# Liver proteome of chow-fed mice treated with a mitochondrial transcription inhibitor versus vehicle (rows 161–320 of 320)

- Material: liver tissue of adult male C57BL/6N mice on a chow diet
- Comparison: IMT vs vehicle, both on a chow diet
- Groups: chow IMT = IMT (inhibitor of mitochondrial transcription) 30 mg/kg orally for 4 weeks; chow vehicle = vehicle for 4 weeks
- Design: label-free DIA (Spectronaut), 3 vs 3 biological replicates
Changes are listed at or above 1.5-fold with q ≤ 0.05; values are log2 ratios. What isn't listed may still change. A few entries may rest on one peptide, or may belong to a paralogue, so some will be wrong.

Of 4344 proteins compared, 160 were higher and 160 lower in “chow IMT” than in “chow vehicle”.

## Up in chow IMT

| Symbol | Accession | Description | Log2 fold change | Same direction in |
| --- | --- | --- | --- | --- |
| Gatc | Q8CBY0 | Glutamyl-tRNA(Gln) amidotransferase subunit C, mitochondrial | +0.7 | 3/3 |
| Sugct | Q7TNE1 | Succinyl-CoA:glutarate CoA-transferase | +0.7 | 3/3 |
| Aldh3a2 | P47740 | Aldehyde dehydrogenase family 3 member A2 | +0.7 | 3/3 |
| Hadh | Q61425 | Hydroxyacyl-coenzyme A dehydrogenase, mitochondrial | +0.7 | 3/3 |
| Idh3g | P70404 | Isocitrate dehydrogenase [NAD] subunit gamma 1, mitochondrial | +0.7 | 3/3 |
| Gypc | Q78HU7 | Glycophorin-C | +0.7 | 3/3 |
| Mtfmt | Q9D799 | Methionyl-tRNA formyltransferase, mitochondrial | +0.7 | 3/3 |
| Atpaf1 | Q811I0 | ATP synthase mitochondrial F1 complex assembly factor 1 | +0.7 | 3/3 |
| Pdha1 | P35486 | Pyruvate dehydrogenase E1 component subunit alpha, somatic form, mitochondrial | +0.7 | 3/3 |
| Echdc3 | Q9D7J9 | Enoyl-CoA hydratase domain-containing protein 3, mitochondrial | +0.7 | 3/3 |
| Mtres1 | Q9CQF4 | Mitochondrial transcription rescue factor 1 | +0.7 | 3/3 |
| Agxt2 | Q3UEG6 | Alanine--glyoxylate aminotransferase 2, mitochondrial | +0.7 | 3/3 |
| Lyrm2 | Q8R033 | LYR motif-containing protein 2 | +0.7 | 3/3 |
| Nudt8 | Q9CR24 | Mitochondrial coenzyme A diphosphatase NUDT8 | +0.7 | 3/3 |
| Gpt2 | Q8BGT5 | Alanine aminotransferase 2 | +0.7 | 3/3 |
| Ndufaf4 | Q9D1H6 | NADH dehydrogenase [ubiquinone] 1 alpha subcomplex assembly factor 4 | +0.7 | 3/3 |
| Ldhd | Q7TNG8 | Probable D-lactate dehydrogenase, mitochondrial | +0.7 | 3/3 |
| Hmgcs2 | P54869 | Hydroxymethylglutaryl-CoA synthase, mitochondrial | +0.7 | 3/3 |
| Acadl | P51174 | Long-chain specific acyl-CoA dehydrogenase, mitochondrial | +0.7 | 3/3 |
| Msrb2 | Q78J03 | Methionine-R-sulfoxide reductase B2, mitochondrial | +0.7 | 3/3 |
| Adh4 | Q9QYY9 | All-trans-retinol dehydrogenase [NAD(+)] ADH4 | +0.7 | 3/3 |
| Cadps | J3QJW3 |  | +0.7 | 3/3 |
| Suclg2 | Q9Z2I8 | Succinate--CoA ligase [GDP-forming] subunit beta, mitochondrial | +0.7 | 3/3 |
| Idh2 | P54071 | Isocitrate dehydrogenase [NADP], mitochondrial | +0.7 | 3/3 |
| Amt | Q8CFA2 | Aminomethyltransferase, mitochondrial | +0.7 | 3/3 |
| Mcu | Q3UMR5 | Calcium uniporter protein, mitochondrial | +0.7 | 3/3 |
| Fmo4 | Q8VHG0 | Dimethylaniline monooxygenase [N-oxide-forming] 4 | +0.7 | 3/3 |
| Gpam | Q61586 | Glycerol-3-phosphate acyltransferase 1, mitochondrial | +0.7 | 3/3 |
| Slc25a20 | Q9Z2Z6 | Mitochondrial carnitine/acylcarnitine carrier protein | +0.7 | 3/3 |
| Tpm2 | P58774 | Tropomyosin beta chain | +0.7 | 3/3 |
| Angptl3 | Q9R182 | Angiopoietin-related protein 3 | +0.7 | 3/3 |
| Aldh5a1 | Q8BWF0 | Succinate-semialdehyde dehydrogenase, mitochondrial | +0.7 | 3/3 |
| Sdha | Q8K2B3 | Succinate dehydrogenase [ubiquinone] flavoprotein subunit, mitochondrial | +0.7 | 3/3 |
| Acadm | P45952 | Medium-chain specific acyl-CoA dehydrogenase, mitochondrial | +0.7 | 3/3 |
| Pdhb | Q9D051 | Pyruvate dehydrogenase E1 component subunit beta, mitochondrial | +0.7 | 3/3 |
| Echdc2 | Q3TLP5 | Enoyl-CoA hydratase domain-containing protein 2, mitochondrial | +0.7 | 3/3 |
| Pmpcb | Q9CXT8 | Mitochondrial-processing peptidase subunit beta | +0.7 | 3/3 |
| Fahd1 | Q8R0F8 | Oxaloacetate tautomerase FAHD1, mitochondrial | +0.6 | 3/3 |
| Pcx | E9QPD7 | Pyruvate carboxylase | +0.6 | 3/3 |
| Txnrd2 | Q9JLT4 | Thioredoxin reductase 2, mitochondrial | +0.6 | 3/3 |
| Prodh | Q9WU79 | Proline dehydrogenase 1, mitochondrial | +0.6 | 3/3 |
| Hsd17b10 | Q99N15 | 3-hydroxyacyl-CoA dehydrogenase type-2 | +0.6 | 3/3 |
| Ppif | Q99KR7 | Peptidyl-prolyl cis-trans isomerase F, mitochondrial | +0.6 | 3/3 |
| Echs1 | Q8BH95 | Enoyl-CoA hydratase, mitochondrial | +0.6 | 3/3 |
| Cyrib | Q921M7 | CYFIP-related Rac1 interactor B | +0.6 | 3/3 |
| Dhodh | O35435 | Dihydroorotate dehydrogenase (quinone), mitochondrial | +0.6 | 3/3 |
| Timm22 | Q9CQ85 | Mitochondrial import inner membrane translocase subunit Tim22 | +0.6 | 3/3 |
| Fdxr | Q61578 | NADPH:adrenodoxin oxidoreductase, mitochondrial | +0.6 | 3/3 |
| Dhtkd1 | A2ATU0 | 2-oxoadipate dehydrogenase complex component E1 | +0.6 | 3/3 |
| Ndufaf6 | A2AIL4 | NADH dehydrogenase (ubiquinone) complex I, assembly factor 6 | +0.6 | 3/3 |
| Timm29 | Q8BGX2 | Mitochondrial import inner membrane translocase subunit Tim29 | +0.6 | 3/3 |
| Aldh4a1 | Q8CHT0 | Delta-1-pyrroline-5-carboxylate dehydrogenase, mitochondrial | +0.6 | 3/3 |
| Adck5 | Q80V03 | Uncharacterized aarF domain-containing protein kinase 5 | +0.6 | 3/3 |
| Sirt3 | Q8R104 | NAD-dependent protein deacetylase sirtuin-3 | +0.6 | 3/3 |
| Cbr4 | Q91VT4 | 3-oxoacyl-[acyl-carrier-protein] reductase | +0.6 | 3/3 |
| Opa1 | P58281 | Dynamin-like GTPase OPA1, mitochondrial | +0.6 | 3/3 |
| Pdhx | Q8BKZ9 | Pyruvate dehydrogenase protein X component, mitochondrial | +0.6 | 3/3 |
| Suclg1 | Q9WUM5 | Succinate--CoA ligase [ADP/GDP-forming] subunit alpha, mitochondrial | +0.6 | 3/3 |
| Ttc19 | Q8CC21 | Tetratricopeptide repeat protein 19, mitochondrial | +0.6 | 3/3 |
| Bckdha | Q3U3J1 | 2-oxoisovalerate dehydrogenase subunit alpha | +0.6 | 3/3 |
| Sdr39u1 | Q5M8N4 | Epimerase family protein SDR39U1 | +0.6 | 3/3 |
| Gcdh | Q60759 | Glutaryl-CoA dehydrogenase, mitochondrial | +0.6 | 3/3 |
| Auh | Q9JLZ3 | Methylglutaconyl-CoA hydratase, mitochondrial | +0.6 | 3/3 |
| Ndufaf3 | Q9JKL4 | NADH dehydrogenase [ubiquinone] 1 alpha subcomplex assembly factor 3 | +0.6 | 3/3 |
| Clpb | Q60649 | Mitochondrial disaggregase | +0.6 | 3/3 |
| Scd1 | P13516 | Acyl-CoA desaturase 1 | +0.6 | 3/3 |
| Hmgcl | P38060 | Hydroxymethylglutaryl-CoA lyase, mitochondrial | +0.6 | 3/3 |
| Acsm3 | Q3UNX5 | Acyl-coenzyme A synthetase ACSM3, mitochondrial | +0.6 | 3/3 |
| Ech1 | O35459 | Delta(3,5)-Delta(2,4)-dienoyl-CoA isomerase, mitochondrial | +0.6 | 3/3 |
| Cd36 | Q08857 | Platelet glycoprotein 4 | +0.6 | 3/3 |
| Stoml2 | Q99JB2 | Stomatin-like protein 2, mitochondrial | +0.6 | 3/3 |
| Dapk1 | Q80YE7 | Death-associated protein kinase 1 | +0.6 | 3/3 |
| Sardh | Q99LB7 | Sarcosine dehydrogenase, mitochondrial | +0.6 | 3/3 |
| Etfdh | Q921G7 | Electron transfer flavoprotein-ubiquinone oxidoreductase, mitochondrial | +0.6 | 3/3 |
| Rtn4ip1 | Q924D0 | NAD(P)H oxidoreductase RTN4IP1, mitochondrial | +0.6 | 3/3 |
| Mpv17 | P19258 | Mitochondrial inner membrane protein Mpv17 | +0.6 | 3/3 |
| Adhfe1 | Q8R0N6 | Hydroxyacid-oxoacid transhydrogenase, mitochondrial | +0.6 | 3/3 |
| Aldh6a1 | Q9EQ20 | Methylmalonate-semialdehyde/malonate-semialdehyde dehydrogenase [acylating], mitochondrial | +0.6 | 3/3 |
| Tspo | P50637 | Translocator protein | +0.6 | 3/3 |
| TCAIM | Q66JZ4 | T-cell activation inhibitor, mitochondrial | +0.6 | 3/3 |

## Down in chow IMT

| Gene | Protein id | Name | Log2 fold change | Same direction in |
| --- | --- | --- | --- | --- |
| Ndufc2 | Q9CQ54 | NADH dehydrogenase [ubiquinone] 1 subunit C2 | -1.5 | 3/3 |
| Ndufb1 | P0DN34 | NADH dehydrogenase [ubiquinone] 1 beta subcomplex subunit 1 | -1.5 | 3/3 |
| Ndufa7 | Q9Z1P6 | NADH dehydrogenase [ubiquinone] 1 alpha subcomplex subunit 7 | -1.5 | 3/3 |
| Mt-Cyb | P00158 | Cytochrome b | -1.4 | 3/3 |
| Uqcrq | Q9CQ69 | Cytochrome b-c1 complex subunit 8 | -1.4 | 3/3 |
| Mrps28 | Q9CY16 | Small ribosomal subunit protein bS1m | -1.4 | 3/3 |
| Mup14 | B8JI96 | Major urinary protein 14 | -1.4 | 3/3 |
| Mtnd4 | P03911 | NADH-ubiquinone oxidoreductase chain 4 | -1.4 | 3/3 |
| Uqcrfs1 | Q9CR68 | Cytochrome b-c1 complex subunit Rieske, mitochondrial | -1.4 | 3/3 |
| Mrpl37 | Q921S7 | Large ribosomal subunit protein mL37 | -1.4 | 3/3 |
| Ndufb4 | Q9CQC7 | NADH dehydrogenase [ubiquinone] 1 beta subcomplex subunit 4 | -1.4 | 3/3 |
| Ndufv1 | Q91YT0 | NADH dehydrogenase [ubiquinone] flavoprotein 1, mitochondrial | -1.4 | 3/3 |
| Ndufa13 | Q9ERS2 | NADH dehydrogenase [ubiquinone] 1 alpha subcomplex subunit 13 | -1.4 | 3/3 |
| mt-Nd3 | P03899 | NADH-ubiquinone oxidoreductase chain 3 | -1.3 | 3/3 |
| Uqcrc1 | Q9CZ13 | Cytochrome b-c1 complex subunit 1, mitochondrial | -1.3 | 3/3 |
| Mtnd1 | P03888 | NADH-ubiquinone oxidoreductase chain 1 | -1.3 | 3/3 |
| Ndufs1 | Q91VD9 | NADH-ubiquinone oxidoreductase 75 kDa subunit, mitochondrial | -1.3 | 3/3 |
| Tmem126b | Q9D1R1 | Complex I assembly factor TMEM126B, mitochondrial | -1.3 | 3/3 |
| Mrps25 | Q9D125 | Small ribosomal subunit protein mS25 | -1.3 | 3/3 |
| Ces2c | Q91WG0 | Acylcarnitine hydrolase | -1.3 | 3/3 |
| Man1b1 | A2AJ15 | Endoplasmic reticulum mannosyl-oligosaccharide 1,2-alpha-mannosidase | -1.3 | 3/3 |
| Ndufb3 | Q9CQZ6 | NADH dehydrogenase [ubiquinone] 1 beta subcomplex subunit 3 | -1.3 | 3/3 |
| Ndufs4 | Q9CXZ1 | NADH dehydrogenase [ubiquinone] iron-sulfur protein 4, mitochondrial | -1.3 | 3/3 |
| Mup20 | Q5FW60 | Major urinary protein 20 | -1.3 | 3/3 |
| Parp4 | E9PYK3 | Protein mono-ADP-ribosyltransferase PARP4 | -1.3 | 3/3 |
| Tfam | P40630 | Transcription factor A, mitochondrial | -1.3 | 3/3 |
| Ndufs6 | P52503 | NADH dehydrogenase [ubiquinone] iron-sulfur protein 6, mitochondrial | -1.3 | 3/3 |
| Ndufa8 | Q9DCJ5 | NADH dehydrogenase [ubiquinone] 1 alpha subcomplex subunit 8 | -1.2 | 3/3 |
| Mrps31 | Q61733 | Small ribosomal subunit protein mS31 | -1.2 | 3/3 |
| Mup2 | P11589 | Major urinary protein 2 | -1.2 | 3/3 |
| Ndufa10 | Q99LC3 | NADH dehydrogenase [ubiquinone] 1 alpha subcomplex subunit 10, mitochondrial | -1.2 | 3/3 |
| Ndufa3 | Q9CQ91 | NADH dehydrogenase [ubiquinone] 1 alpha subcomplex subunit 3 | -1.2 | 3/3 |
| Slc43a3 | A2AVZ9 | Equilibrative nucleobase transporter 1 | -1.2 | 3/3 |
| Ndufa6 | Q9CQZ5 | NADH dehydrogenase [ubiquinone] 1 alpha subcomplex subunit 6 | -1.2 | 3/3 |
| Mup17 | B5X0G2 | Major urinary protein 17 | -1.2 | 3/3 |
| Mrps18b | Q99N84 | Small ribosomal subunit protein mS40 | -1.2 | 3/3 |
| Ndufv2 | Q9D6J6 | NADH dehydrogenase [ubiquinone] flavoprotein 2, mitochondrial | -1.1 | 3/3 |
| Mrps27 | Q8BK72 | Small ribosomal subunit protein mS27 | -1.1 | 3/3 |
| Ndufa2 | Q9CQ75 | NADH dehydrogenase [ubiquinone] 1 alpha subcomplex subunit 2 | -1.1 | 3/3 |
| Atp5mj | P56379 | ATP synthase F(0) complex subunit j, mitochondrial | -1.1 | 3/3 |
| Ndufa5 | Q9CPP6 | NADH dehydrogenase [ubiquinone] 1 alpha subcomplex subunit 5 | -1.0 | 3/3 |
| Fbxo21 | Q8VDH1 | F-box only protein 21 | -1.0 | 3/3 |
| Ndufa9 | Q9DC69 | NADH dehydrogenase [ubiquinone] 1 alpha subcomplex subunit 9, mitochondrial | -1.0 | 3/3 |
| Napsa | O09043 | Napsin-A | -1.0 | 3/3 |
| Mrpl23 | O35972 | Large ribosomal subunit protein uL23m | -1.0 | 3/3 |
| Ighv1-31 | A0A075B5V1 | Immunoglobulin heavy variable 1-31 | -1.0 | 3/3 |
| Glul | P15105 | Glutamine synthetase | -1.0 | 3/3 |
| Mrpl13 | Q9D1P0 | Large ribosomal subunit protein uL13m | -1.0 | 3/3 |
| Ndufb5 | Q9CQH3 | NADH dehydrogenase [ubiquinone] 1 beta subcomplex subunit 5, mitochondrial | -0.9 | 3/3 |
| Ndufs3 | Q9DCT2 | NADH dehydrogenase [ubiquinone] iron-sulfur protein 3, mitochondrial | -0.9 | 3/3 |
| Tufm | Q8BFR5 | Elongation factor Tu, mitochondrial | -0.9 | 3/3 |
| Pttg1ip | Q8R143 | Pituitary tumor-transforming gene 1 protein-interacting protein | -0.9 | 3/3 |
| Ap1m2 | Q9WVP1 | AP-1 complex subunit mu-2 | -0.9 | 3/3 |
| Ndufb11 | O09111 | NADH dehydrogenase [ubiquinone] 1 beta subcomplex subunit 11, mitochondrial | -0.9 | 3/3 |
| Rars2 | Q3U186 | Probable arginine--tRNA ligase, mitochondrial | -0.9 | 3/3 |
| Ndufs7 | Q9DC70 | NADH dehydrogenase [ubiquinone] iron-sulfur protein 7, mitochondrial | -0.9 | 3/3 |
| Sdf2l1 | Q9ESP1 | Stromal cell-derived factor 2-like protein 1 | -0.9 | 3/3 |
| Ndufs8 | Q8K3J1 | NADH dehydrogenase [ubiquinone] iron-sulfur protein 8, mitochondrial | -0.9 | 3/3 |
| Mtatp8 | P03930 | ATP synthase F(0) complex subunit 8 | -0.9 | 3/3 |
| Cox7a1 | P56392 | Cytochrome c oxidase subunit 7A1, mitochondrial | -0.8 | 3/3 |
| Mrpl28 | Q9D1B9 | Large ribosomal subunit protein bL28m | -0.8 | 3/3 |
| Tsc22d1 | P62500 | TSC22 domain family protein 1 | -0.8 | 3/3 |
| Mrps10 | Q80ZK0 | Small ribosomal subunit protein uS10m | -0.8 | 3/3 |
| Ndufb10 | Q9DCS9 | NADH dehydrogenase [ubiquinone] 1 beta subcomplex subunit 10 | -0.8 | 3/3 |
| Pnkd | Q69ZP3 | Probable thioesterase PNKD | -0.7 | 3/3 |
| Srd5a1 | Q68FF9 | 3-oxo-5-alpha-steroid 4-dehydrogenase 1 | -0.7 | 3/3 |
| Atp5mk | Q78IK2 | ATP synthase F(0) complex subunit k, mitochondrial | -0.7 | 3/3 |
| Tsc22d2 | E9Q7M2 | TSC22 domain family protein 2 | -0.7 | 3/3 |
| C6 | E9Q6D8 | Complement component C6 | -0.7 | 3/3 |
| Pck1 | Q9Z2V4 | Phosphoenolpyruvate carboxykinase, cytosolic [GTP] | -0.7 | 3/3 |
| Cyp4v2 | Q9DBW0 | Cytochrome P450 4V2 | -0.7 | 3/3 |
| Tbrg4 | Q91YM4 | FAST kinase domain-containing protein 4 | -0.7 | 3/3 |
| Acp5 | Q05117 | Tartrate-resistant acid phosphatase type 5 | -0.7 | 3/3 |
| Mrps34 | Q9JIK9 | Small ribosomal subunit protein mS34 | -0.7 | 3/3 |
| Mfn1 | Q811U4 | Mitofusin-1 | -0.6 | 3/3 |
| Ero1b | Q8R2E9 | ERO1-like protein beta | -0.6 | 3/3 |
| Cyp2f2 | P33267 | Cytochrome P450 2F2 | -0.6 | 3/3 |
| Lmna | P48678 | Prelamin-A/C | -0.6 | 3/3 |
| Ptprf | A2A8L5 | Receptor-type tyrosine-protein phosphatase F | -0.6 | 3/3 |
| Scaf8/Scaf4 | Q6DID3 | SR-related and CTD-associated factor 8 | -0.6 | 3/3 |